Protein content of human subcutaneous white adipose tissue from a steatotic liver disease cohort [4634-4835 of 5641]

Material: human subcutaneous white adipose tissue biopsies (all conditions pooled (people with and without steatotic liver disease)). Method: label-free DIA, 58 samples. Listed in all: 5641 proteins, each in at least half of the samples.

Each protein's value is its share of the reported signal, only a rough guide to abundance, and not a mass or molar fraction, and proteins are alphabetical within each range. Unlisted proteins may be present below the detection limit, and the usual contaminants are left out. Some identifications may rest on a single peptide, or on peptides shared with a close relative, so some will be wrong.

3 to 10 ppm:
symbol,protein
AARS2,"Alanine--tRNA ligase, mitochondrial"
ABCB8,Mitochondrial potassium channel ATP-binding subunit
ABCC6,ATP-binding cassette sub-family C member 6
ABCF2,ATP-binding cassette sub-family F member 2
ACCS,1-aminocyclopropane-1-carboxylate synthase-like protein 1
ACSL5,Long-chain-fatty-acid--CoA ligase 5
ACSM5,"Acyl-coenzyme A synthetase ACSM5, mitochondrial"
ADAM17,Disintegrin and metalloproteinase domain-containing protein 17
ADGRA2,Adhesion G protein-coupled receptor A2
ADPGK,ADP-dependent glucokinase
ADSS1,Adenylosuccinate synthetase isozyme 1
AFAP1L1,Actin filament-associated protein 1-like 1
AHCTF1,Protein ELYS
ANK3,Ankyrin-3
ARHGAP25,Rho GTPase-activating protein 25
ARHGAP31,Rho GTPase-activating protein 31
ARHGEF10,Rho guanine nucleotide exchange factor 10
ARHGEF11,Rho guanine nucleotide exchange factor 11
ARHGEF15,Rho guanine nucleotide exchange factor 15
ARIH1,E3 ubiquitin-protein ligase ARIH1
ARNT,Aryl hydrocarbon receptor nuclear translocator
ATP2C1,Calcium-transporting ATPase type 2C member 1
AZI2,5-azacytidine-induced protein 2
BCAS3,BCAS3 microtubule associated cell migration factor
BCCIP,BRCA2 and CDKN1A-interacting protein
BLTP3A,Bridge-like lipid transfer protein family member 3A
C12orf57,Protein C10
C1orf50,Uncharacterized protein C1orf50
CAPN5,Calpain-5
CARD16,Caspase recruitment domain-containing protein 16
CASKIN2,Caskin-2
CCT6B,T-complex protein 1 subunit zeta-2
CDC27,Cell division cycle protein 27 homolog
CFAP20,Cilia- and flagella-associated protein 20
CHRAC1,Chromatin accessibility complex protein 1
CKM,Creatine kinase M-type
COG2,Conserved oligomeric Golgi complex subunit 2
CTNNBL1,Beta-catenin-like protein 1
CUEDC1,CUE domain-containing protein 1
CYP20A1,Cytochrome P450 20A1
DCP1A,mRNA-decapping enzyme 1A
DGKZ,Diacylglycerol kinase zeta
DHRS9,Dehydrogenase/reductase SDR family member 9
DHX29,ATP-dependent RNA helicase DHX29
DIDO1,Death-inducer obliterator 1
DIMT1,Dimethyladenosine transferase
DIP2C,Disco-interacting protein 2 homolog C
DNAJC5,DnaJ homolog subfamily C member 5
DOCK2,Dedicator of cytokinesis protein 2
DOK1,Docking protein 1
DOK3,Docking protein 3
DPCD,Protein DPCD
DST,Dystonin
EGFL6,Epidermal growth factor-like protein 6
EIF4E3,Eukaryotic translation initiation factor 4E type 3
ERG28,Ergosterol biosynthetic protein 28 homolog
EXOSC4,Exosome complex component RRP41
FAM120C,Constitutive coactivator of PPAR-gamma-like protein 2
FAM174A,Membrane protein FAM174A
FAM8A1,Protein FAM8A1
FIG4,Polyphosphoinositide phosphatase
FOXO3,Forkhead box protein O3
FRMD4A,FERM domain-containing protein 4A
GATAD2A,Transcriptional repressor p66-alpha
GCHFR,GTP cyclohydrolase 1 feedback regulatory protein
GDE1,Glycerophosphodiester phosphodiesterase 1
GGCX,Vitamin K-dependent gamma-carboxylase
GIMAP5,GTPase IMAP family member 5
GNAZ,Guanine nucleotide-binding protein G(z) subunit alpha
GOLM2,Protein GOLM2
GPATCH11,G patch domain-containing protein 11
GPKOW,G-patch domain and KOW motifs-containing protein
GSTT2/GSTT2B,Glutathione S-transferase theta-2
HDAC7,Histone deacetylase 7
HIP1R,Huntingtin-interacting protein 1-related protein
HOMER3,Homer protein homolog 3
HSCB,Iron-sulfur cluster co-chaperone protein HscB
IDUA,Alpha-L-iduronidase
IGHV1-8,Immunoglobulin heavy variable 1-8
IMPACT,Protein IMPACT
INPP5D,"Phosphatidylinositol 3,4,5-trisphosphate 5-phosphatase 1"
INPPL1,"Phosphatidylinositol 3,4,5-trisphosphate 5-phosphatase 2"
IRAK4,Interleukin-1 receptor-associated kinase 4
IRS1,Insulin receptor substrate 1
ISCA1,"Iron-sulfur cluster assembly 1 homolog, mitochondrial"
KCNAB2,Voltage-gated potassium channel subunit beta-2
KEL,Kell blood group glycoprotein
KIF13A,Kinesin-like protein KIF13A
LECT2,Leukocyte cell-derived chemotaxin-2
LEO1,RNA polymerase-associated protein LEO1
LETMD1,LETM1 domain-containing protein 1
LIMK2,LIM domain kinase 2
MAPK10,Mitogen-activated protein kinase 10
MGAT1,"Alpha-1,3-mannosyl-glycoprotein 2-beta-N-acetylglucosaminyltransferase"
MIPEP,Mitochondrial intermediate peptidase
MOB2,MOB kinase activator 2
MRPL13,Large ribosomal subunit protein uL13m
MRPL37,Large ribosomal subunit protein mL37
MRPS27,Small ribosomal subunit protein mS27
MRPS35,Small ribosomal subunit protein mS35
MTM1,Myotubularin
MTMR1,Phosphatidylinositol-3-phosphate phosphatase MTMR1
MTX3,Metaxin-3
MYBBP1A,Myb-binding protein 1A
MYCBP2,E3 ubiquitin-protein ligase MYCBP2
NCBP1,Nuclear cap-binding protein subunit 1
NEDD4L,E3 ubiquitin-protein ligase NEDD4-like
NELFB,Negative elongation factor B
NFATC2IP,NFATC2-interacting protein
NHSL2,NHS-like protein 2
NOL7,U3 small nucleolar RNA-associated protein NOL7
NOSIP,Nitric oxide synthase-interacting protein
NRDC,Nardilysin
NUDT1,Oxidized purine nucleoside triphosphate hydrolase
NUP85,Nuclear pore complex protein Nup85
PADI4,Protein-arginine deiminase type-4
PBX2,Pre-B-cell leukemia transcription factor 2
PGGT1B,Geranylgeranyl transferase type-1 subunit beta
PHC3,Polyhomeotic-like protein 3
PHKB,Phosphorylase b kinase regulatory subunit beta
PLA2G15,Lysosomal phospholipase A and acyltransferase
PLEKHG5,Pleckstrin homology domain-containing family G member 5
PLXNA4,Plexin-A4
PNKP,Bifunctional polynucleotide phosphatase/kinase
POLE3,DNA polymerase epsilon subunit 3
POLR1C,DNA-directed RNA polymerases I and III subunit RPAC1
PPP1R13L,RelA-associated inhibitor
PRCC,Proline-rich protein PRCC
PRKCI,Protein kinase C iota type
PROZ,Vitamin K-dependent protein Z
RAB3GAP1,Rab3 GTPase-activating protein catalytic subunit
RABGEF1,Rab5 GDP/GTP exchange factor
RALGAPA2,Ral GTPase-activating protein subunit alpha-2
RASA3,Ras GTPase-activating protein 3
RBM15,RNA-binding protein 15
RBP1,Retinol-binding protein 1
RCOR1,REST corepressor 1
REEP3,Receptor expression-enhancing protein 3
RMDN2,Regulator of microtubule dynamics protein 2
RNASE6,Ribonuclease K6
RNASEL,2-5A-dependent ribonuclease
RNF170,E3 ubiquitin-protein ligase RNF170
RPRD2,Regulation of nuclear pre-mRNA domain-containing protein 2
SBF1,Myotubularin-related protein 5
SDF2,Stromal cell-derived factor 2
SDF2L1,Stromal cell-derived factor 2-like protein 1
SEPHS2,"Selenide, water dikinase 2"
SERF2,Small EDRK-rich factor 2
SF3B5,Splicing factor 3B subunit 5
SLC44A1,Choline transporter-like protein 1
SMNDC1,Survival of motor neuron-related-splicing factor 30
SOWAHC,Ankyrin repeat domain-containing protein SOWAHC
SREK1,Splicing regulatory glutamine/lysine-rich protein 1
STAG2,Cohesin subunit SA-2
STX10,Syntaxin-10
SYNE2,Nesprin-2
TANK,TRAF family member-associated NF-kappa-B activator
TARS2,"Threonine--tRNA ligase, mitochondrial"
TBC1D22A,TBC1 domain family member 22A
TBC1D23,TBC1 domain family member 23
TBK1,Serine/threonine-protein kinase TBK1
THBS2,Thrombospondin-2
THOC6,THO complex subunit 6
THOP1,Thimet oligopeptidase
TIMM21,Mitochondrial import inner membrane translocase subunit Tim21
TIMMDC1,"Complex I assembly factor TIMMDC1, mitochondrial"
TM9SF4,Transmembrane 9 superfamily member 4
TMCC1,Transmembrane and coiled-coil domains protein 1
TNRC6B,Trinucleotide repeat-containing gene 6B protein
TRAPPC10,Trafficking protein particle complex subunit 10
TRAPPC9,Trafficking protein particle complex subunit 9
TRIM16,Tripartite motif-containing protein 16
TRIO,Triple functional domain protein
TRIP11,Thyroid receptor-interacting protein 11
TRPT1,tRNA 2'-phosphotransferase 1
TSC2,Tuberin
TSKU,Tsukushi
TTC7B,Tetratricopeptide repeat protein 7B
TTC9C,Tetratricopeptide repeat protein 9C
TYRO3,Tyrosine-protein kinase receptor TYRO3
UBL7,Ubiquitin-like protein 7
UBR3,E3 ubiquitin-protein ligase UBR3
UNK,RING finger protein unkempt homolog
USP6NL,USP6 N-terminal-like protein
VCAM1,Vascular cell adhesion protein 1
VEZF1,Vascular endothelial zinc finger 1
VPS39,Vam6/Vps39-like protein
WARS2,"Tryptophan--tRNA ligase, mitochondrial"
WASHC2C,WASH complex subunit 2C
WDR33,pre-mRNA 3' end processing protein WDR33
WIPF2,WAS/WASL-interacting protein family member 2
XRCC4,DNA repair protein XRCC4
YARS2,"Tyrosine--tRNA ligase, mitochondrial"
ZBTB8OS,Protein archease
ZC3HC1,Zinc finger C3HC-type protein 1
ZCCHC24,Zinc finger CCHC domain-containing protein 24
ZEB2,Zinc finger E-box-binding homeobox 2
ZFYVE21,Zinc finger FYVE domain-containing protein 21
ZMAT2,Zinc finger matrin-type protein 2
ZNF185,Zinc finger protein 185
ZNF326,DBIRD complex subunit ZNF326
ZW10,Centromere/kinetochore protein zw10 homolog